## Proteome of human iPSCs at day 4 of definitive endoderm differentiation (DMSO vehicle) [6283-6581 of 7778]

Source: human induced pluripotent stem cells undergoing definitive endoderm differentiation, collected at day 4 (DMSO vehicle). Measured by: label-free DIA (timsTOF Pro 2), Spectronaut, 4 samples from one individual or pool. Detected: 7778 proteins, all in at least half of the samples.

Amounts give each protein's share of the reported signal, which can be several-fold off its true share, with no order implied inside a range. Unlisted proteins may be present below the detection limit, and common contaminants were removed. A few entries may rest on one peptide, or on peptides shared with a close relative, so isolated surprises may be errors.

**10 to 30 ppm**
  ABHD5 – 1-acylglycerol-3-phosphate O-acyltransferase ABHD5 [Q8WTS1]
  ACVR1 – Activin receptor type-1 [Q04771]
  ADAMTS1 – A disintegrin and metalloproteinase with thrombospondin motifs 1 [Q9UHI8]
  ADNP2 – Activity-dependent neuroprotector homeobox protein 2 [Q6IQ32]
  AK5 – Adenylate kinase isoenzyme 5 [Q9Y6K8]
  AKR1C1 – Aldo-keto reductase family 1 member C1 [Q04828]
  ALKBH3 – Alpha-ketoglutarate-dependent dioxygenase alkB homolog 3 [Q96Q83]
  ANPEP – Aminopeptidase N [P15144]
  AP3B2 – AP-3 complex subunit beta-2 [Q13367]
  AP3M2 – AP-3 complex subunit mu-2 [P53677]
  AP5S1 – AP-5 complex subunit sigma-1 [Q9NUS5]
  APBA2 – Amyloid-beta A4 precursor protein-binding family A member 2 [Q99767]
  ARFGEF2 – Brefeldin A-inhibited guanine nucleotide-exchange protein 2 [Q9Y6D5]
  ARFRP1 – ADP-ribosylation factor-related protein 1 [Q13795]
  ARMCX4 – Armadillo repeat-containing X-linked protein 4 [Q5H9R4]
  ARNT – Aryl hydrocarbon receptor nuclear translocator [P27540]
  ASAP1 – Arf-GAP with SH3 domain, ANK repeat and PH domain-containing protein 1 [Q9ULH1]
  ASB1 – Ankyrin repeat and SOCS box protein 1 [Q9Y576]
  ASF1A – Histone chaperone ASF1A [Q9Y294]
  ATF1 – Cyclic AMP-dependent transcription factor ATF-1 [P18846]
  ATF6 – Cyclic AMP-dependent transcription factor ATF-6 alpha [P18850]
  ATP13A3 – Polyamine-transporting ATPase 13A3 [Q9H7F0]
  BAG4 – BAG family molecular chaperone regulator 4 [O95429]
  BANP – Protein BANP [Q8N9N5]
  BCAR3 – Breast cancer anti-estrogen resistance protein 3 [O75815]
  BLOC1S4 – Biogenesis of lysosome-related organelles complex 1 subunit 4 [Q9NUP1]
  BLOC1S6 – Biogenesis of lysosome-related organelles complex 1 subunit 6 [Q9UL45]
  BMI1 – Polycomb complex protein BMI-1 [P35226]
  BMP2K – BMP-2-inducible protein kinase [Q9NSY1]
  BNIP3 – BCL2/adenovirus E1B 19 kDa protein-interacting protein 3 [Q12983]
  BRCA1 – Breast cancer type 1 susceptibility protein [P38398]
  BRD9 – Bromodomain-containing protein 9 [Q9H8M2]
  BSDC1 – BSD domain-containing protein 1 [Q9NW68]
  BTRC – F-box/WD repeat-containing protein 1A [Q9Y297]
  C1orf50 – Uncharacterized protein C1orf50 [Q9BV19]
  C2CD2 – C2 domain-containing protein 2 [Q9Y426]
  CACNB3 – Voltage-dependent L-type calcium channel subunit beta-3 [P54284]
  CASP8 – Caspase-8 [Q14790]
  CCDC71 – Coiled-coil domain-containing protein 71 [Q8IV32]
  CCDC93 – Coiled-coil domain-containing protein 93 [Q567U6]
  CCNB2 – G2/mitotic-specific cyclin-B2 [O95067]
  CD44 – CD44 antigen [P16070]
  CDC42BPG – Serine/threonine-protein kinase MRCK gamma [Q6DT37]
  CDCA2 – Cell division cycle-associated protein 2 [Q69YH5]
  CDK18 – Cyclin-dependent kinase 18 [Q07002]
  CDK7 – Cyclin-dependent kinase 7 [P50613]
  CDKN2AIPNL – CDKN2AIP N-terminal-like protein [Q96HQ2]
  CENPO – Centromere protein O [Q9BU64]
  CFAP97 – Cilia- and flagella-associated protein 97 [Q9P2B7]
  CHD5 – Chromodomain-helicase-DNA-binding protein 5 [Q8TDI0]
  CIBAR1 – CBY1-interacting BAR domain-containing protein 1 [A1XBS5]
  CINP – Cyclin-dependent kinase 2-interacting protein [Q9BW66]
  CIR1 – Corepressor interacting with RBPJ 1 [Q86X95]
  CKAP2L – Cytoskeleton-associated protein 2-like [Q8IYA6]
  CLDN12 – Claudin-12 [P56749]
  CMSS1 – Protein CMSS1 [Q9BQ75]
  CNKSR1 – Connector enhancer of kinase suppressor of ras 1 [Q969H4]
  CNNM4 – Metal transporter CNNM4 [Q6P4Q7]
  COG2 – Conserved oligomeric Golgi complex subunit 2 [Q14746]
  COL4A1 – Collagen alpha-1(IV) chain [P02462]
  COMMD4 – COMM domain-containing protein 4 [Q9H0A8]
  CPT1A – Carnitine O-palmitoyltransferase 1, liver isoform [P50416]
  CRACD – Capping protein-inhibiting regulator of actin dynamics [Q6ZU35]
  CRISPLD1 – Cysteine-rich secretory protein LCCL domain-containing 1 [Q9H336]
  CTDSP1 – Carboxy-terminal domain RNA polymerase II polypeptide A small phosphatase 1 [Q9GZU7]
  DDHD1 – Phospholipase DDHD1 [Q8NEL9]
  DGKA – Diacylglycerol kinase alpha [P23743]
  DHX32 – Putative pre-mRNA-splicing factor ATP-dependent RNA helicase DHX32 [Q7L7V1]
  DIAPH3 – Protein diaphanous homolog 3 [Q9NSV4]
  DMAC2L – ATP synthase subunit s, mitochondrial [Q99766]
  DOCK4 – Dedicator of cytokinesis protein 4 [Q8N1I0]
  DOCK6 – Dedicator of cytokinesis protein 6 [Q96HP0]
  DOHH – Deoxyhypusine hydroxylase [Q9BU89]
  DOLPP1 – Dolichyldiphosphatase 1 [Q86YN1]
  DONSON – Protein downstream neighbor of Son [Q9NYP3]
  DPM3 – Dolichol-phosphate mannosyltransferase subunit 3 [Q9P2X0]
  DRAP1 – Dr1-associated corepressor [Q14919]
  DVL1 – Segment polarity protein dishevelled homolog DVL-1 [O14640]
  DZIP3 – E3 ubiquitin-protein ligase DZIP3 [Q86Y13]
  ECSIT – Evolutionarily conserved signaling intermediate in Toll pathway, mitochondrial [Q9BQ95]
  ELF2 – ETS-related transcription factor Elf-2 [Q15723]
  EML2 – Echinoderm microtubule-associated protein-like 2 [O95834]
  ENGASE – Cytosolic endo-beta-N-acetylglucosaminidase [Q8NFI3]
  ENOSF1 – Mitochondrial enolase superfamily member 1 [Q7L5Y1]
  EPC1 – Enhancer of polycomb homolog 1 [Q9H2F5]
  ETV3 – ETS translocation variant 3 [P41162]
  F8 – Coagulation factor VIII [P00451]
  FAAP100 – Fanconi anemia core complex-associated protein 100 [Q0VG06]
  FAM107B – Protein FAM107B [Q9H098]
  FAT3 – Protocadherin Fat 3 [Q8TDW7]
  FBXO21 – F-box only protein 21 [O94952]
  FBXW4 – F-box/WD repeat-containing protein 4 [P57775]
  FERRY3 – Ferry endosomal RAB5 effector complex subunit 3 [Q9NQ89]
  FMNL2 – Formin-like protein 2 [Q96PY5]
  FOXP1 – Forkhead box protein P1 [Q9H334]
  FOXRED1 – FAD-dependent oxidoreductase domain-containing protein 1 [Q96CU9]
  FSD1 – Fibronectin type III and SPRY domain-containing protein 1 [Q9BTV5]
  FUCA1 – Tissue alpha-L-fucosidase [P04066]
  FUCA2 – Plasma alpha-L-fucosidase [Q9BTY2]
  GABARAPL1 – Gamma-aminobutyric acid receptor-associated protein-like 1 [Q9H0R8]
  GCNT1 – Beta-1,3-galactosyl-O-glycosyl-glycoprotein beta-1,6-N-acetylglucosaminyltransferase [Q02742]
  GHDC – GH3 domain-containing protein [Q8N2G8]
  GMIP – GEM-interacting protein [Q9P107]
  GOLGA4 – Golgin subfamily A member 4 [Q13439]
  GOSR1 – Golgi SNAP receptor complex member 1 [O95249]
  HDHD3 – Haloacid dehalogenase-like hydrolase domain-containing protein 3 [Q9BSH5]
  HECW2 – E3 ubiquitin-protein ligase HECW2 [Q9P2P5]
  HERC5 – E3 ISG15--protein ligase HERC5 [Q9UII4]
  HID1 – Protein HID1 [Q8IV36]
  HNF4A – Hepatocyte nuclear factor 4-alpha [P41235]
  HS1BP3 – HCLS1-binding protein 3 [Q53T59]
  HSPA4L – Heat shock 70 kDa protein 4L [O95757]
  IBA57 – Iron-sulfur cluster assembly factor IBA57, mitochondrial [Q5T440]
  IFRD2 – Interferon-related developmental regulator 2 [Q12894]
  IGSF3 – Immunoglobulin superfamily member 3 [O75054]
  IL1RL2 – Interleukin-1 receptor-like 2 [Q9HB29]
  INTS12 – Integrator complex subunit 12 [Q96CB8]
  ITGA7 – Integrin alpha-7 [Q13683]
  ITSN1 – Intersectin-1 [Q15811]
  KANSL1 – KAT8 regulatory NSL complex subunit 1 [Q7Z3B3]
  KCTD3 – BTB/POZ domain-containing protein KCTD3 [Q9Y597]
  KHNYN – Protein KHNYN [O15037]
  KIF1C – Kinesin-like protein KIF1C [O43896]
  KLHDC2 – Kelch domain-containing protein 2 [Q9Y2U9]
  KLHDC3 – Kelch domain-containing protein 3 [Q9BQ90]
  KMT2B – Histone-lysine N-methyltransferase 2B [Q9UMN6]
  KRIT1 – Krev interaction trapped protein 1 [O00522]
  LAMC3 – Laminin subunit gamma-3 [Q9Y6N6]
  LDB2 – LIM domain-binding protein 2 [O43679]
  LDLR – Low-density lipoprotein receptor [P01130]
  LIN9 – Protein lin-9 homolog [Q5TKA1]
  LIPG – Endothelial lipase [Q9Y5X9]
  LMO7 – LIM domain only protein 7 [Q8WWI1]
  LPAR2 – Lysophosphatidic acid receptor 2 [Q9HBW0]
  LRCH2 – Leucine-rich repeat and calponin homology domain-containing protein 2 [Q5VUJ6]
  LRIF1 – Ligand-dependent nuclear receptor-interacting factor 1 [Q5T3J3]
  LRRC42 – Leucine-rich repeat-containing protein 42 [Q9Y546]
  LRRN1 – Leucine-rich repeat neuronal protein 1 [Q6UXK5]
  LZTR1 – Leucine-zipper-like transcriptional regulator 1 [Q8N653]
  MAFF – Transcription factor MafF [Q9ULX9]
  MAP7D3 – MAP7 domain-containing protein 3 [Q8IWC1]
  MBIP – MAP3K12-binding inhibitory protein 1 [Q9NS73]
  METAP1D – Methionine aminopeptidase 1D, mitochondrial [Q6UB28]
  METTL8 – tRNA N(3)-cytidine methyltransferase METTL8, mitochondrial [Q9H825]
  MFHAS1 – Malignant fibrous histiocytoma-amplified sequence 1 [Q9Y4C4]
  MIER3 – Mesoderm induction early response protein 3 [Q7Z3K6]
  MMACHC – Cyanocobalamin reductase / alkylcobalamin dealkylase [Q9Y4U1]
  MOSPD2 – Motile sperm domain-containing protein 2 [Q8NHP6]
  MRM1 – rRNA methyltransferase 1, mitochondrial [Q6IN84]
  MRNIP – MRN complex-interacting protein [Q6NTE8]
  MT-ATP8 – ATP synthase F(0) complex subunit 8 [P03928]
  MT1B – Metallothionein-1B [P07438]
  MTFMT – Methionyl-tRNA formyltransferase, mitochondrial [Q96DP5]
  MTIF2 – Translation initiation factor IF-2, mitochondrial [P46199]
  MTMR7 – Phosphatidylinositol-3-phosphate phosphatase MTMR7 [Q9Y216]
  MYH2 – Myosin-2 [Q9UKX2]
  MYO10 – Unconventional myosin-X [Q9HD67]
  MYO5A – Unconventional myosin-Va [Q9Y4I1]
  NAB2 – NGFI-A-binding protein 2 [Q15742]
  NAV2 – Neuron navigator 2 [Q8IVL1]
  NCOA1 – Nuclear receptor coactivator 1 [Q15788]
  NF2 – Merlin [P35240]
  NIPA1 – Magnesium transporter NIPA1 [Q7RTP0]
  NKIRAS1 – NF-kappa-B inhibitor-interacting Ras-like protein 1 [Q9NYS0]
  NLGN2 – Neuroligin-2 [Q8NFZ4]
  NODAL – Nodal homolog [Q96S42]
  NSD1 – Histone-lysine N-methyltransferase, H3 lysine-36 specific [Q96L73]
  NTAN1 – Protein N-terminal asparagine amidohydrolase [Q96AB6]
  NUB1 – NEDD8 ultimate buster 1 [Q9Y5A7]
  NUDT15 – Nucleotide triphosphate diphosphatase NUDT15 [Q9NV35]
  NXT2 – NTF2-related export protein 2 [Q9NPJ8]
  OMA1 – Metalloendopeptidase OMA1, mitochondrial [Q96E52]
  ORC5 – Origin recognition complex subunit 5 [O43913]
  OSBPL6 – Oxysterol-binding protein-related protein 6 [Q9BZF3]
  PABPC5 – Polyadenylate-binding protein 5 [Q96DU9]
  PAFAH2 – Platelet-activating factor acetylhydrolase 2, cytoplasmic [Q99487]
  PALM2AKAP2 – PALM2-AKAP2 fusion protein [Q9Y2D5]
  PAMR1 – Inactive serine protease PAMR1 [Q6UXH9]
  PCDHB3 – Protocadherin beta-3 [Q9Y5E6]
  PCGF6 – Polycomb group RING finger protein 6 [Q9BYE7]
  PCOLCE – Procollagen C-endopeptidase enhancer 1 [Q15113]
  PDE9A – High affinity cGMP-specific 3',5'-cyclic phosphodiesterase 9A [O76083]
  PEAK1 – Inactive tyrosine-protein kinase PEAK1 [Q9H792]
  PELI1 – E3 ubiquitin-protein ligase pellino homolog 1 [Q96FA3]
  PEX12 – Peroxisome assembly protein 12 [O00623]
  PGAP1 – GPI inositol-deacylase [Q75T13]
  PHF20L1 – PHD finger protein 20-like protein 1 [A8MW92]
  PHLPP1 – PH domain leucine-rich repeat-containing protein phosphatase 1 [O60346]
  PIP5K1C – Phosphatidylinositol 4-phosphate 5-kinase type-1 gamma [O60331]
  PJA2 – E3 ubiquitin-protein ligase Praja-2 [O43164]
  PKNOX1 – Homeobox protein PKNOX1 [P55347]
  PKP4 – Plakophilin-4 [Q99569]
  PLAAT3 – Phospholipase A and acyltransferase 3 [P53816]
  PLEKHA8P1/PLEKHA8 – Putative protein PLEKHA9 [O95397]
  PLEKHF2 – Pleckstrin homology domain-containing family F member 2 [Q9H8W4]
  PNPLA2 – Patatin-like phospholipase domain-containing protein 2 [Q96AD5]
  PNPLA4 – Patatin-like phospholipase domain-containing protein 4 [P41247]
  PNPLA8 – Calcium-independent phospholipase A2-gamma [Q9NP80]
  POMGNT1 – Protein O-linked-mannose beta-1,2-N-acetylglucosaminyltransferase 1 [Q8WZA1]
  POMT1 – Protein O-mannosyl-transferase 1 [Q9Y6A1]
  PPM1H – Protein phosphatase 1H [Q9ULR3]
  PPP1R14B – Protein phosphatase 1 regulatory subunit 14B [Q96C90]
  PRKAB1 – 5'-AMP-activated protein kinase subunit beta-1 [Q9Y478]
  PROSER1 – Proline and serine-rich protein 1 [Q86XN7]
  PROSER3 – Proline and serine-rich protein 3 [Q2NL68]
  PRR11 – Proline-rich protein 11 [Q96HE9]
  PTAR1 – Protein prenyltransferase alpha subunit repeat-containing protein 1 [Q7Z6K3]
  PURB – Transcriptional regulator protein Pur-beta [Q96QR8]
  QSOX1 – Sulfhydryl oxidase 1 [O00391]
  R3HCC1L – Coiled-coil domain-containing protein R3HCC1L [Q7Z5L2]
  RABEP2 – Rab GTPase-binding effector protein 2 [Q9H5N1]
  RAD51AP1 – RAD51-associated protein 1 [Q96B01]
  RASA2 – Ras GTPase-activating protein 2 [Q15283]
  RC3H1 – Roquin-1 [Q5TC82]
  RCHY1 – RING finger and CHY zinc finger domain-containing protein 1 [Q96PM5]
  RFWD3 – E3 ubiquitin-protein ligase RFWD3 [Q6PCD5]
  RIOK3 – Serine/threonine-protein kinase RIO3 [O14730]
  RMC1 – Regulator of MON1-CCZ1 complex [Q96DM3]
  RPS6KA2 – Ribosomal protein S6 kinase alpha-2 [Q15349]
  RRP8 – Ribosomal RNA-processing protein 8 [O43159]
  RXRA – Retinoic acid receptor RXR-alpha [P19793]
  SDC4 – Syndecan-4 [P31431]
  SENP8 – Sentrin-specific protease 8 [Q96LD8]
  SERAC1 – Protein SERAC1 [Q96JX3]
  SERPING1 – Plasma protease C1 inhibitor [P05155]
  SETX – Probable helicase senataxin [Q7Z333]
  SFSWAP – Splicing factor, suppressor of white-apricot homolog [Q12872]
  SFXN4 – Sideroflexin-4 [Q6P4A7]
  SH3GL2 – Endophilin-A1 [Q99962]
  SIPA1L2 – Signal-induced proliferation-associated 1-like protein 2 [Q9P2F8]
  SIRT1 – NAD-dependent protein deacetylase sirtuin-1 [Q96EB6]
  SLC12A6 – Solute carrier family 12 member 6 [Q9UHW9]
  SLC35B1 – Solute carrier family 35 member B1 [P78383]
  SLC35B4 – Nucleotide sugar transporter SLC35B4 [Q969S0]
  SLC38A9 – Neutral amino acid transporter 9 [Q8NBW4]
  SLCO2A1 – Solute carrier organic anion transporter family member 2A1 [Q92959]
  SLFN5 – Schlafen family member 5 [Q08AF3]
  SMTN – Smoothelin [P53814]
  SNUPN – Snurportin-1 [O95149]
  SNX7 – Sorting nexin-7 [Q9UNH6]
  SOCS2 – Suppressor of cytokine signaling 2 [O14508]
  SORBS1 – Sorbin and SH3 domain-containing protein 1 [Q9BX66]
  SOS2 – Son of sevenless homolog 2 [Q07890]
  SOWAHC – Ankyrin repeat domain-containing protein SOWAHC [Q53LP3]
  SP3 – Transcription factor Sp3 [Q02447]
  SPATA20 – Spermatogenesis-associated protein 20 [Q8TB22]
  SPATS2 – Spermatogenesis-associated serine-rich protein 2 [Q86XZ4]
  SPRYD7 – SPRY domain-containing protein 7 [Q5W111]
  SPTY2D1 – Protein SPT2 homolog [Q68D10]
  SRR – Serine racemase [Q9GZT4]
  ST6GAL1 – Beta-galactoside alpha-2,6-sialyltransferase 1 [P15907]
  STX6 – Syntaxin-6 [O43752]
  SYT1 – Synaptotagmin-1 [P21579]
  TAF10 – Transcription initiation factor TFIID subunit 10 [Q12962]
  TAF1C – TATA box-binding protein-associated factor RNA polymerase I subunit C [Q15572]
  TBC1D16 – TBC1 domain family member 16 [Q8TBP0]
  TBC1D23 – TBC1 domain family member 23 [Q9NUY8]
  TBCK – TBC domain-containing protein kinase-like protein [Q8TEA7]
  TBX3 – T-box transcription factor TBX3 [O15119]
  TCEAL1 – Transcription elongation factor A protein-like 1 [Q15170]
  TEAD1 – Transcriptional enhancer factor TEF-1 [P28347]
  TEAD3 – Transcriptional enhancer factor TEF-5 [Q99594]
  TGFBRAP1 – Transforming growth factor-beta receptor-associated protein 1 [Q8WUH2]
  TIMM17A – Mitochondrial import inner membrane translocase subunit Tim17-A [Q99595]
  TIMM17B – Mitochondrial import inner membrane translocase subunit Tim17-B [O60830]
  TMEM126B – Complex I assembly factor TMEM126B, mitochondrial [Q8IUX1]
  TMEM201 – Transmembrane protein 201 [Q5SNT2]
  TMEM209 – Transmembrane protein 209 [Q96SK2]
  TMEM222 – Transmembrane protein 222 [Q9H0R3]
  TMEM41A – Transmembrane protein 41A [Q96HV5]
  TOR1B – Torsin-1B [O14657]
  TRIM5 – Tripartite motif-containing protein 5 [Q9C035]
  TRIP11 – Thyroid receptor-interacting protein 11 [Q15643]
  TTPAL – Alpha-tocopherol transfer protein-like [Q9BTX7]
  TUT7 – Terminal uridylyltransferase 7 [Q5VYS8]
  TXNL4B – Thioredoxin-like protein 4B [Q9NX01]
  UBXN6 – UBX domain-containing protein 6 [Q9BZV1]
  UGT3A2 – UDP-glucuronosyltransferase 3A2 [Q3SY77]
  UPRT – Uracil phosphoribosyltransferase homolog [Q96BW1]
  URGCP – Up-regulator of cell proliferation [Q8TCY9]
  USP16 – Ubiquitin carboxyl-terminal hydrolase 16 [Q9Y5T5]
  USP32 – Ubiquitin carboxyl-terminal hydrolase 32 [Q8NFA0]
  USP34 – Ubiquitin carboxyl-terminal hydrolase 34 [Q70CQ2]
  USP54 – Ubiquitin carboxyl-terminal hydrolase 54 [Q70EL1]
  VAMP7 – Vesicle-associated membrane protein 7 [P51809]
  WARS2 – Tryptophan--tRNA ligase, mitochondrial [Q9UGM6]
  WASHC3 – WASH complex subunit 3 [Q9Y3C0]
  WDCP – WD repeat and coiled-coil-containing protein [Q9H6R7]
  WEE1 – Wee1-like protein kinase [P30291]
  ZC3H13 – Zinc finger CCCH domain-containing protein 13 [Q5T200]
  ZNF101 – Zinc finger protein 101 [Q8IZC7]
  ZNF512B – Zinc finger protein 512B [Q96KM6]
  ZNF579 – Zinc finger protein 579 [Q8NAF0]
  ZNF644 – Zinc finger protein 644 [Q9H582]
  ZNF724 – Zinc finger protein 724 [A8MTY0]
  ZNF737 – Zinc finger protein 737 [O75373]
  ZNF830 – Zinc finger protein 830 [Q96NB3]
  ZNF92 – Zinc finger protein 92 [Q03936]
  ZZEF1 – Zinc finger ZZ-type and EF-hand domain-containing protein 1 [O43149]